**Proteome of human HSMM-C3 skeletal muscle myoblasts (1 to 457 of 4120)**

HSMM-C3 is a non-transformed human skeletal muscle myoblast line. It serves here as a normal muscle reference next to rhabdomyosarcoma lines. Whole-cell lysates of control cells were digested and measured by label-free LC-MS/MS.

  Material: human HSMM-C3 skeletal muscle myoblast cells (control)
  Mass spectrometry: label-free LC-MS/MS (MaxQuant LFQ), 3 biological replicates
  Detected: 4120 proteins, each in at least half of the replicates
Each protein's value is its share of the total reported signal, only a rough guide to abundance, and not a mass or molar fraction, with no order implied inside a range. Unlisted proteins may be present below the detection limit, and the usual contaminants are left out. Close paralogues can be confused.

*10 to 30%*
Gene name	Accession	Protein name
VIM	P08670	Vimentin

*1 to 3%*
Symbol	Protein id	Name
ACTG1	P63261	Actin, cytoplasmic 2
ANXA2/ANXA2P2	P07355	Annexin A2
GAPDH	P04406	Glyceraldehyde-3-phosphate dehydrogenase
H2BC14/H2BC15/H2BC9/…	Q99879	Histone H2B type 1-M
H4C1	P62805	Histone H4
LMNA	P02545	Prelamin-A/C
PKM	P14618	Pyruvate kinase PKM
PLEC	Q15149	Plectin

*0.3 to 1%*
Gene	Protein id	Description
ACTN4	O43707	Alpha-actinin-4
AHNAK	Q09666	Neuroblast differentiation-associated protein AHNAK
ANXA6	P08133	Annexin A6
ATP5F1A	P25705	ATP synthase F(1) complex subunit alpha, mitochondrial
ATP5F1B	P06576	ATP synthase F(1) complex subunit beta, mitochondrial
CALR	P27797	Calreticulin
CKAP4	Q07065	Cytoskeleton-associated protein 4
CLTC	Q00610	Clathrin heavy chain 1
EEF1A1/EEF1A1P5	P68104	Elongation factor 1-alpha 1
EEF2	P13639	Elongation factor 2
FLNA	P21333	Filamin-A
GANAB	Q14697	Neutral alpha-glucosidase AB
H1-2	P16403	Histone H1.2
H2AC25/H2AC4	Q7L7L0	Histone H2A type 3
H3C1/H3-4/H3-5	P68431	Histone H3.1
HNRNPA1/HNRNPA1L2	P09651	Heterogeneous nuclear ribonucleoprotein A1
HNRNPA2B1	P22626	Heterogeneous nuclear ribonucleoproteins A2/B1
HNRNPK	P61978	Heterogeneous nuclear ribonucleoprotein K
HNRNPM	P52272	Heterogeneous nuclear ribonucleoprotein M
HNRNPU	Q00839	Heterogeneous nuclear ribonucleoprotein U
HSP90AB1	P08238	Heat shock protein HSP 90-beta
HSP90B1	P14625	Endoplasmin
HSPA5	P11021	Endoplasmic reticulum chaperone BiP
HSPA8	P11142	Heat shock cognate 71 kDa protein
HSPD1	P10809	60 kDa heat shock protein, mitochondrial
LGALS1	P09382	Galectin-1
LMNB1	P20700	Lamin-B1
MYH9	P35579	Myosin-9
NCL	P19338	Nucleolin
NES	P48681	Nestin
NPM1	P06748	Nucleophosmin
P4HB	P07237	Protein disulfide-isomerase
PDIA3	P30101	Protein disulfide-isomerase A3
PRKDC	P78527	DNA-dependent protein kinase catalytic subunit
SLC25A6	P12236	ADP/ATP translocase 3
TPM4	P67936	Tropomyosin alpha-4 chain
TUBA1B	P68363	Tubulin alpha-1B chain
TUBB4B	P68371	Tubulin beta-4B chain

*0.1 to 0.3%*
Gene	Protein id	Protein
ACADVL	P49748	Very long-chain specific acyl-CoA dehydrogenase, mitochondrial
ALDOA	P04075	Fructose-bisphosphate aldolase A
ANPEP	P15144	Aminopeptidase N
ANXA1	P04083	Annexin A1
ATP2A2	P16615	Sarcoplasmic/endoplasmic reticulum calcium ATPase 2
CALM2	E7EMB3	Calmodulin
CALU	O43852	Calumenin
CANX	P27824	Calnexin
CAVIN1	Q6NZI2	Caveolae-associated protein 1
CCT2	P78371	T-complex protein 1 subunit beta
CD44	P16070	CD44 antigen
CFL1	P23528	Cofilin-1
CS	O75390	Citrate synthase, mitochondrial
DDX5	P17844	Probable ATP-dependent RNA helicase DDX5
DES	P17661	Desmin
DHX9	Q08211	ATP-dependent RNA helicase A
DPYSL5	Q9BPU6	Dihydropyrimidinase-related protein 5
DYNC1H1	Q14204	Cytoplasmic dynein 1 heavy chain 1
EIF4A1	P60842	Eukaryotic initiation factor 4A-I
ENO1	P06733	Alpha-enolase
ENPP1	P22413	Ectonucleotide pyrophosphatase/phosphodiesterase family member 1
ESYT1	Q9BSJ8	Extended synaptotagmin-1
H2AC7	P20671	Histone H2A type 1-D
HADHA	P40939	Trifunctional enzyme subunit alpha, mitochondrial
HK1	P19367	Hexokinase-1
HMGB1/HMGB1P1	P09429	High mobility group protein B1
HNRNPA3	P51991	Heterogeneous nuclear ribonucleoprotein A3
HNRNPC	P07910	Heterogeneous nuclear ribonucleoproteins C1/C2
HNRNPD	Q14103	Heterogeneous nuclear ribonucleoprotein D0
HNRNPH1	P31943	Heterogeneous nuclear ribonucleoprotein H
HNRNPL	P14866	Heterogeneous nuclear ribonucleoprotein L
HNRNPR	O43390	Heterogeneous nuclear ribonucleoprotein R
HSP90AA1	P07900	Heat shock protein HSP 90-alpha
HSPA9	P38646	Stress-70 protein, mitochondrial
ILF3	Q12906	Interleukin enhancer-binding factor 3
IMMT	Q16891	MICOS complex subunit MIC60
ITGB1	P05556	Integrin beta-1
KPNB1	Q14974	Importin subunit beta-1
LDHA	P00338	L-lactate dehydrogenase A chain
LMNB2	Q03252	Lamin-B2
LRP1	Q07954	Prolow-density lipoprotein receptor-related protein 1
LRPPRC	P42704	Leucine-rich PPR motif-containing protein, mitochondrial
MATR3	P43243	Matrin-3
MDH2	P40926	Malate dehydrogenase, mitochondrial
MRRF	Q96E11	Ribosome-recycling factor, mitochondrial
MSN	P26038	Moesin
MYOF	Q9NZM1	Myoferlin
NME2	P22392	Nucleoside diphosphate kinase B
NONO	Q15233	Non-POU domain-containing octamer-binding protein
NQO1	P15559	NAD(P)H dehydrogenase [quinone] 1
NT5E	P21589	5'-nucleotidase
NUMA1	Q14980	Nuclear mitotic apparatus protein 1
PDIA4	P13667	Protein disulfide-isomerase A4
PDIA6	Q15084	Protein disulfide-isomerase A6
PFN1	P07737	Profilin-1
PGK1	P00558	Phosphoglycerate kinase 1
PHB1	P35232	Prohibitin 1
PHB2	Q99623	Prohibitin-2
PPIA	P62937	Peptidyl-prolyl cis-trans isomerase A
PRDX1	Q06830	Peroxiredoxin-1
PRKCSH	P14314	Glucosidase 2 subunit beta
PRPF8	Q6P2Q9	Pre-mRNA-processing-splicing factor 8
PTBP1	P26599	Polypyrimidine tract-binding protein 1
RBMX	P38159	RNA-binding motif protein, X chromosome
RCN1	Q15293	Reticulocalbin-1
RPL3	P39023	Large ribosomal subunit protein uL3
RPL4	P36578	Large ribosomal subunit protein uL4
RPN1	P04843	Dolichyl-diphosphooligosaccharide--protein glycosyltransferase subunit 1
RPN2	P04844	Dolichyl-diphosphooligosaccharide--protein glycosyltransferase subunit 2
RPS19	P39019	Small ribosomal subunit protein eS19
RPS3	P23396	Small ribosomal subunit protein uS3
RPS3A	P61247	Small ribosomal subunit protein eS1
RPS4X	P62701	Small ribosomal subunit protein eS4, X isoform
RRBP1	Q9P2E9	Ribosome-binding protein 1
RTN4	Q9NQC3	Reticulon-4
S100A11	P31949	Protein S100-A11
S100A4	P26447	Protein S100-A4
S100A6	P06703	Protein S100-A6
SERPINH1	P50454	Serpin H1
SFPQ	P23246	Splicing factor, proline- and glutamine-rich
SHMT2	P34897	Serine hydroxymethyltransferase, mitochondrial
SLC25A3	Q00325	Solute carrier family 25 member 3
SNRNP200	O75643	U5 small nuclear ribonucleoprotein 200 kDa helicase
SPTBN1	Q01082	Spectrin beta chain, non-erythrocytic 1
STMN1	P16949	Stathmin
SYNCRIP	O60506	Heterogeneous nuclear ribonucleoprotein Q
TLN1	Q9Y490	Talin-1
TPR	P12270	Nucleoprotein TPR
TRIM28	Q13263	Transcription intermediary factor 1-beta
TUBB	P07437	Tubulin beta chain
TUFM	P49411	Elongation factor Tu, mitochondrial
VCP	P55072	Transitional endoplasmic reticulum ATPase
VDAC1	P21796	Non-selective voltage-gated ion channel VDAC1
VDAC2	P45880	Non-selective voltage-gated ion channel VDAC2
XRCC5	P13010	X-ray repair cross-complementing protein 5
XRCC6	P12956	X-ray repair cross-complementing protein 6
YWHAE	P62258	14-3-3 protein epsilon
YWHAQ	P27348	14-3-3 protein theta
YWHAZ	P63104	14-3-3 protein zeta/delta

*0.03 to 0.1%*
Symbol	Protein id	Description
AARS1	P49588	Alanine--tRNA ligase, cytoplasmic
ACAA2	P42765	3-ketoacyl-CoA thiolase, mitochondrial
ACAP2	Q15057	Arf-GAP with coiled-coil, ANK repeat and PH domain-containing protein 2
ACAT1	P24752	Acetyl-CoA acetyltransferase, mitochondrial
ACLY	P53396	ATP-citrate synthase
ACO2	Q99798	Aconitate hydratase, mitochondrial
ACSL3	O95573	Fatty acid CoA ligase Acsl3
ACTBL2	Q562R1	Beta-actin-like protein 2
ACTC1/ACTA1	P68032	Actin, alpha cardiac muscle 1
ACTN1	P12814	Alpha-actinin-1
ADAR	P55265	Double-stranded RNA-specific adenosine deaminase
AK2	P54819	Adenylate kinase 2, mitochondrial
ALDH3A2	P51648	Aldehyde dehydrogenase family 3 member A2
ALDH7A1	P49419	Alpha-aminoadipic semialdehyde dehydrogenase
ALYREF	Q86V81	THO complex subunit 4
ANXA5	P08758	Annexin A5
ANXA7	P20073	Annexin A7
AP2A1	O95782	AP-2 complex subunit alpha-1
AP2B1	P63010	AP-2 complex subunit beta
APMAP	Q9HDC9	Adipocyte plasma membrane-associated protein
ASPH	Q12797	Aspartyl/asparaginyl beta-hydroxylase
ASS1	P00966	Argininosuccinate synthase
ATL3	Q6DD88	Atlastin-3
ATP1A1	P05023	Sodium/potassium-transporting ATPase subunit alpha-1
ATP2B1	P20020	Plasma membrane calcium-transporting ATPase 1
ATP5F1C	P36542	ATP synthase F(1) complex subunit gamma, mitochondrial
ATP5PB	P24539	ATP synthase peripheral stalk subunit b, mitochondrial
ATP5PD	O75947	ATP synthase peripheral stalk subunit d, mitochondrial
ATP5PO	P48047	ATP synthase peripheral stalk subunit OSCP, mitochondrial
B2M	P61769	Beta-2-microglobulin
BCAP31	P51572	B-cell receptor-associated protein 31
CAP1	Q01518	Adenylyl cyclase-associated protein 1
CAPNS1	P04632	Calpain small subunit 1
CAV1	Q03135	Caveolin-1
CAVIN2	O95810	Caveolae-associated protein 2
CCND1	P24385	G1/S-specific cyclin-D1
CCT3	P49368	T-complex protein 1 subunit gamma
CCT4	P50991	T-complex protein 1 subunit delta
CCT5	P48643	T-complex protein 1 subunit epsilon
CCT6A	P40227	T-complex protein 1 subunit zeta
CCT7	Q99832	T-complex protein 1 subunit eta
CCT8	P50990	T-complex protein 1 subunit theta
CD109	Q6YHK3	CD109 antigen
CD59	P13987	CD59 glycoprotein
CDC42	P60953	Cell division control protein 42 homolog
CDH13	P55290	Cadherin-13
CDK4	P11802	Cyclin-dependent kinase 4
CHD4	Q14839	Chromodomain-helicase-DNA-binding protein 4
CLIC1	O00299	Chloride intracellular channel protein 1
COMT	P21964	Catechol O-methyltransferase
COPA	P53621	Coatomer subunit alpha
CORO1C	Q9ULV4	Coronin-1C
COX4I1	P13073	Cytochrome c oxidase subunit 4 isoform 1, mitochondrial
COX5A	P20674	Cytochrome c oxidase subunit 5A, mitochondrial
CSE1L	P55060	Exportin-2
CTSB	P07858	Cathepsin B
CTSD	P07339	Cathepsin D
CYB5R3	P00387	NADH-cytochrome b5 reductase 3
CYCS	P99999	Cytochrome c
DDB1	Q16531	DNA damage-binding protein 1
DDOST	P39656	Dolichyl-diphosphooligosaccharide--protein glycosyltransferase 48 kDa subunit
DDX17	Q92841	Probable ATP-dependent RNA helicase DDX17
DDX21	Q9NR30	Nucleolar RNA helicase 2
DDX39B	Q13838	Spliceosome RNA helicase DDX39B
DDX3X	O00571	ATP-dependent RNA helicase DDX3X
DECR1	Q16698	2,4-dienoyl-CoA reductase [(3E)-enoyl-CoA-producing], mitochondrial
DEK	P35659	Protein DEK
DHX15	O43143	ATP-dependent RNA helicase DHX15
DLST	P36957	Dihydrolipoyllysine-residue succinyltransferase component of 2-oxoglutarate dehydrogenase complex, mitochondrial
ECHS1	P30084	Enoyl-CoA hydratase, mitochondrial
EEF1D	P29692	Elongation factor 1-delta
EEF1G	P26641	Elongation factor 1-gamma
EFTUD2	Q15029	116 kDa U5 small nuclear ribonucleoprotein component
EIF3A	Q14152	Eukaryotic translation initiation factor 3 subunit A
EIF4A3	P38919	Eukaryotic initiation factor 4A-III
EIF5A/EIF5AL1	P63241	Eukaryotic translation initiation factor 5A-1
ELAVL1	Q15717	ELAV-like protein 1
EPRS1	P07814	Bifunctional glutamate/proline--tRNA ligase
ERH	P84090	Enhancer of rudimentary homolog
ERLIN2	O94905	Erlin-2
ERO1A	Q96HE7	ERO1-like protein alpha
ERP29	P30040	Endoplasmic reticulum resident protein 29
ESYT2	A0FGR8	Extended synaptotagmin-2
ETFA	P13804	Electron transfer flavoprotein subunit alpha, mitochondrial
ETFB	P38117	Electron transfer flavoprotein subunit beta
FASN	P49327	Fatty acid synthase
FH	P07954	Fumarate hydratase, mitochondrial
FKBP10	Q96AY3	Peptidyl-prolyl cis-trans isomerase FKBP10
FLNB	O75369	Filamin-B
FLNC	Q14315	Filamin-C
FUBP1	Q96AE4	Far upstream element-binding protein 1
G6PD	P11413	Glucose-6-phosphate 1-dehydrogenase
GDI2	P50395	Rab GDP dissociation inhibitor beta
GLG1	Q92896	Golgi apparatus protein 1
GLS	O94925	Glutaminase kidney isoform, mitochondrial
GLUD1/GLUD2	P00367	Glutamate dehydrogenase 1, mitochondrial
GNAI2	P04899	Guanine nucleotide-binding protein G(i) subunit alpha-2
GNB1	P62873	Guanine nucleotide-binding protein G(I)/G(S)/G(T) subunit beta-1
GNB2	P62879	Guanine nucleotide-binding protein G(I)/G(S)/G(T) subunit beta-2
GNG12	Q9UBI6	Guanine nucleotide-binding protein G(I)/G(S)/G(O) subunit gamma-12
GPD2	P43304	Glycerol-3-phosphate dehydrogenase, mitochondrial
GSN	P06396	Gelsolin
H1-5	P16401	Histone H1.5
H2AZ2/H2AZ1	Q71UI9	Histone H2A.V
H2BC21/H2BC3/H2BC17	Q16778	Histone H2B type 2-E
HADH	Q16836	Hydroxyacyl-coenzyme A dehydrogenase, mitochondrial
HADHB	P55084	Trifunctional enzyme subunit beta, mitochondrial
HLA-A	P04439	HLA class I histocompatibility antigen, A alpha chain
HMGA1	P17096	High mobility group protein HMG-I/HMG-Y
HMGB2	P26583	High mobility group protein B2
HNRNPAB	Q99729	Heterogeneous nuclear ribonucleoprotein A/B
HNRNPDL	O14979	Heterogeneous nuclear ribonucleoprotein D-like
HNRNPF	P52597	Heterogeneous nuclear ribonucleoprotein F
HNRNPH3	P31942	Heterogeneous nuclear ribonucleoprotein H3
HNRNPUL1	Q9BUJ2	Heterogeneous nuclear ribonucleoprotein U-like protein 1
HNRNPUL2	Q1KMD3	Heterogeneous nuclear ribonucleoprotein U-like protein 2
HP1BP3	Q5SSJ5	Heterochromatin protein 1-binding protein 3
HSD17B4	P51659	Peroxisomal multifunctional enzyme type 2
HSPA1A	V9GZ37	Heat shock 70 kDa protein 1A/1B
HSPA4	P34932	Heat shock 70 kDa protein 4
HSPB1	P04792	Heat shock protein beta-1
HSPE1	P61604	10 kDa heat shock protein, mitochondrial
HYOU1	Q9Y4L1	Hypoxia up-regulated protein 1
IDH2	P48735	Isocitrate dehydrogenase [NADP], mitochondrial
IDH3A	P50213	Isocitrate dehydrogenase [NAD] subunit alpha, mitochondrial
IGF2R	P11717	Cation-independent mannose-6-phosphate receptor
IKBIP	Q70UQ0	Inhibitor of nuclear factor kappa-B kinase-interacting protein
ILF2	Q12905	Interleukin enhancer-binding factor 2
IPO5	O00410	Importin-5
IQGAP1	P46940	Ras GTPase-activating-like protein IQGAP1
ITGA3	P26006	Integrin alpha-3
JSRP1	Q96MG2	Junctional sarcoplasmic reticulum protein 1
KHDRBS1	Q07666	KH domain-containing, RNA-binding, signal transduction-associated protein 1
KHSRP	Q92945	Far upstream element-binding protein 2
KTN1	Q86UP2	Kinectin
LAMB1	P07942	Laminin subunit beta-1
LARS1	Q9P2J5	Leucine--tRNA ligase, cytoplasmic
LDHB	P07195	L-lactate dehydrogenase B chain
LGALS3	P17931	Galectin-3
LMAN1	P49257	Protein ERGIC-53
LMAN2	Q12907	Vesicular integral-membrane protein VIP36
LRPAP1	P30533	Alpha-2-macroglobulin receptor-associated protein
LRRC59	Q96AG4	Leucine-rich repeat-containing protein 59
MAP4	P27816	Microtubule-associated protein 4
MCM2	P49736	DNA replication licensing factor MCM2
MCM3	P25205	DNA replication licensing factor MCM3
MCM4	P33991	DNA replication licensing factor MCM4
MCM5	P33992	DNA replication licensing factor MCM5
MCM6	Q14566	DNA replication licensing factor MCM6
MCM7	P33993	DNA replication licensing factor MCM7
MRC2	Q9UBG0	C-type mannose receptor 2
MTHFD1	P11586	C-1-tetrahydrofolate synthase, cytoplasmic
MVP	Q14764	Major vault protein
MYL12A/MYL12B	P19105	Myosin regulatory light chain 12A
MYL6	P60660	Myosin light polypeptide 6
MYO1B	O43795	Unconventional myosin-Ib
MYO1C	O00159	Unconventional myosin-Ic
NCEH1	Q6PIU2	Neutral cholesterol ester hydrolase 1
NIBAN2	Q96TA1	Protein Niban 2
NNT	Q13423	NAD(P) transhydrogenase, mitochondrial
NOMO2/NOMO3	Q5JPE7	BOS complex subunit NOMO2
NUP205	Q92621	Nuclear pore complex protein Nup205
NUP93	Q8N1F7	Nuclear pore complex protein Nup93
OAT	P04181	Ornithine aminotransferase, mitochondrial
OGDH	Q02218	2-oxoglutarate dehydrogenase complex component E1
P3H1	Q32P28	Prolyl 3-hydroxylase 1
PA2G4	Q9UQ80	Proliferation-associated protein 2G4
PABPC1/PABPC3	P11940	Polyadenylate-binding protein 1
PARP1	P09874	Poly [ADP-ribose] polymerase 1
PCBP1	Q15365	Poly(rC)-binding protein 1
PCNA	P12004	Proliferating cell nuclear antigen
PFKP	Q01813	ATP-dependent 6-phosphofructokinase, platelet type
PGAM1	P18669	Phosphoglycerate mutase 1
PHGDH	O43175	D-3-phosphoglycerate dehydrogenase
PITRM1	Q5JRX3	Presequence protease, mitochondrial
PLIN3	O60664	Perilipin-3
PLOD1	Q02809	Procollagen-lysine,2-oxoglutarate 5-dioxygenase 1
PLOD2	O00469	Procollagen-lysine,2-oxoglutarate 5-dioxygenase 2
POP1	Q99575	Ribonucleases P/MRP protein subunit POP1
PPIB	P23284	Peptidyl-prolyl cis-trans isomerase B
PPP1CB	P62140	Serine/threonine-protein phosphatase PP1-beta catalytic subunit
PPP2R1A	P30153	Serine/threonine-protein phosphatase 2A 65 kDa regulatory subunit A alpha isoform
PRDX3	P30048	Thioredoxin-dependent peroxide reductase, mitochondrial
PRDX6	P30041	Peroxiredoxin-6
PRPF19	Q9UMS4	Pre-mRNA-processing factor 19
PSAP	P07602	Prosaposin
PSMA1	P25786	Proteasome subunit alpha type-1
PSMA3	P25788	Proteasome subunit alpha type-3
PSMA6	P60900	Proteasome subunit alpha type-6
PSMD1	Q99460	26S proteasome non-ATPase regulatory subunit 1
PSMD11	O00231	26S proteasome non-ATPase regulatory subunit 11
RAB10	P61026	Ras-related protein Rab-10
RAB11B/RAB11A	Q15907	Ras-related protein Rab-11B
RAB14	P61106	Ras-related protein Rab-14
RAB1A	P62820	Ras-related protein Rab-1A
RAB2A	P61019	Ras-related protein Rab-2A
RAB7A	P51149	Ras-related protein Rab-7a
RACK1	P63244	Small ribosomal subunit protein RACK1
RALY	Q9UKM9	RNA-binding protein Raly
RAN	P62826	GTP-binding nuclear protein Ran
RANBP2	P49792	E3 SUMO-protein ligase RanBP2
RAP1B/RAP1BL	P61224	Ras-related protein Rap-1b
RBBP7	Q16576	Histone-binding protein RBBP7
RBM14	Q96PK6	RNA-binding protein 14
RHOC	P08134	Rho-related GTP-binding protein RhoC
RPL10	P27635	Large ribosomal subunit protein uL16
RPL10A	P62906	Large ribosomal subunit protein uL1
RPL11	P62913	Large ribosomal subunit protein uL5
RPL12	P30050	Large ribosomal subunit protein uL11
RPL13	P26373	Large ribosomal subunit protein eL13
RPL13A	P40429	Large ribosomal subunit protein uL13
RPL14	P50914	Large ribosomal subunit protein eL14
RPL15	P61313	Large ribosomal subunit protein eL15
RPL17	P18621	Large ribosomal subunit protein uL22
RPL18	Q07020	Large ribosomal subunit protein eL18
RPL18A	Q02543	Large ribosomal subunit protein eL20
RPL19	P84098	Large ribosomal subunit protein eL19
RPL23	P62829	Large ribosomal subunit protein uL14
RPL24	P83731	Large ribosomal subunit protein eL24
RPL26	P61254	Large ribosomal subunit protein uL24
RPL27	P61353	Large ribosomal subunit protein eL27
RPL28	P46779	Large ribosomal subunit protein eL28
RPL30	P62888	Large ribosomal subunit protein eL30
RPL32	P62910	Large ribosomal subunit protein eL32
RPL35	P42766	Large ribosomal subunit protein uL29
RPL35A	P18077	Large ribosomal subunit protein eL33
RPL5	P46777	Large ribosomal subunit protein uL18
RPL6	Q02878	Large ribosomal subunit protein eL6
RPL7	P18124	Large ribosomal subunit protein uL30
RPL7A	P62424	Large ribosomal subunit protein eL8
RPL8	P62917	Large ribosomal subunit protein uL2
RPL9	P32969	Large ribosomal subunit protein uL6
RPLP0	P05388	Large ribosomal subunit protein uL10
RPLP2	P05387	Large ribosomal subunit protein P2
RPS10	F6U211	Small ribosomal subunit protein eS10
RPS11	P62280	Small ribosomal subunit protein uS17
RPS12	P25398	Small ribosomal subunit protein eS12
RPS13	P62277	Small ribosomal subunit protein uS15
RPS15A	P62244	Small ribosomal subunit protein uS8
RPS16	P62249	Small ribosomal subunit protein uS9
RPS17	P08708	Small ribosomal subunit protein eS17
RPS18	P62269	Small ribosomal subunit protein uS13
RPS2	P15880	Small ribosomal subunit protein uS5
RPS20	P60866	Small ribosomal subunit protein uS10
RPS21	P63220	Small ribosomal subunit protein eS21
RPS5	P46782	Small ribosomal subunit protein uS7
RPS6	P62753	Small ribosomal subunit protein eS6
RPS7	P62081	Small ribosomal subunit protein eS7
RPS8	P62241	Small ribosomal subunit protein eS8
RPS9	P46781	Small ribosomal subunit protein uS4
RPSA	P08865	Small ribosomal subunit protein uS2
RSL1D1	O76021	Ribosomal L1 domain-containing protein 1
RUVBL1	Q9Y265	RuvB-like 1
S100A10	P60903	Protein S100-A10
S100A13	Q99584	Protein S100-A13
SCP2	P22307	Sterol carrier protein 2
SDHA	P31040	Succinate dehydrogenase [ubiquinone] flavoprotein subunit, mitochondrial
SEC22B	O75396	Vesicle-trafficking protein SEC22b
SEC61A1	P61619	Protein transport protein Sec61 subunit alpha isoform 1
SERBP1	Q8NC51	SERPINE1 mRNA-binding protein 1
SF3A3	Q12874	Splicing factor 3A subunit 3
SF3B1	O75533	Splicing factor 3B subunit 1
SF3B2	Q13435	Splicing factor 3B subunit 2
SF3B3	Q15393	Splicing factor 3B subunit 3
SFXN1	Q9H9B4	Sideroflexin-1
SLC25A11	Q02978	Mitochondrial 2-oxoglutarate/malate carrier protein
SLC25A5	P05141	ADP/ATP translocase 2
SLC3A2	P08195	Amino acid transporter heavy chain SLC3A2
SLC67A1	Q96BI1	Solute carrier family 67 member A1
SMARCA5	O60264	SWI/SNF-related matrix-associated actin-dependent regulator of chromatin subfamily A member 5
SMC1A	Q14683	Structural maintenance of chromosomes protein 1A
SMC3	Q9UQE7	Structural maintenance of chromosomes protein 3
SND1	Q7KZF4	Staphylococcal nuclease domain-containing protein 1
SNRNP70	P08621	U1 small nuclear ribonucleoprotein 70 kDa
SNRPD2	P62316	Small nuclear ribonucleoprotein Sm D2
SPTAN1	Q13813	Spectrin alpha chain, non-erythrocytic 1
SRRT	Q9BXP5	Serrate RNA effector molecule homolog
SRSF1	Q07955	Serine/arginine-rich splicing factor 1
SRSF3	P84103	Serine/arginine-rich splicing factor 3
SRSF7	Q16629	Serine/arginine-rich splicing factor 7
SSB	P05455	Lupus La protein
SSR4	P51571	Translocon-associated protein subunit delta
STIP1	P31948	Stress-induced-phosphoprotein 1
STT3A	P46977	Dolichyl-diphosphooligosaccharide--protein glycosyltransferase subunit STT3A
SUN2	Q9UH99	SUN domain-containing protein 2
SURF4	O15260	Surfeit locus protein 4
TAGLN2	P37802	Transgelin-2
TALDO1	P37837	Transaldolase
TCP1	P17987	T-complex protein 1 subunit alpha
TECR	Q9NZ01	Very-long-chain enoyl-CoA reductase
THRAP3	Q9Y2W1	Thyroid hormone receptor-associated protein 3
TKT	P29401	Transketolase
TMED10	P49755	Transmembrane emp24 domain-containing protein 10
TMPO	P42166	Lamina-associated polypeptide 2, isoform alpha
TMSB10	P63313	Thymosin beta-10
TMSB4X	P62328	Thymosin beta-4
TMX1	Q9H3N1	Thioredoxin-related transmembrane protein 1
TOP2A	P11388	DNA topoisomerase 2-alpha
TPI1	P60174	Triosephosphate isomerase
TPM3	P06753	Tropomyosin alpha-3 chain
TRAP1	Q12931	Heat shock protein 75 kDa, mitochondrial
TXNDC5	Q8NBS9	Thioredoxin domain-containing protein 5
UBA1	P22314	Ubiquitin-like modifier-activating enzyme 1
UGGT1	Q9NYU2	UDP-glucose:glycoprotein glucosyltransferase 1
UQCRC1	P31930	Cytochrome b-c1 complex subunit 1, mitochondrial
UQCRC2	P22695	Cytochrome b-c1 complex subunit 2, mitochondrial
VAPA	Q9P0L0	Vesicle-associated membrane protein-associated protein A
VCL	P18206	Vinculin
VDAC3	Q9Y277	Non-selective voltage-gated ion channel VDAC3
WDR1	O75083	WD repeat-containing protein 1
YWHAG	P61981	14-3-3 protein gamma

The intermediate filaments vimentin and nestin rank near the top, as expected for proliferating myoblasts of mesenchymal origin. The 5'-nucleotidase NT5E (CD73), a common mesenchymal surface marker, is also among the abundant proteins, whereas the muscle intermediate filament desmin is not among the most abundant proteins, so the culture may contain fibroblast-like cells or have lost part of its myogenic character.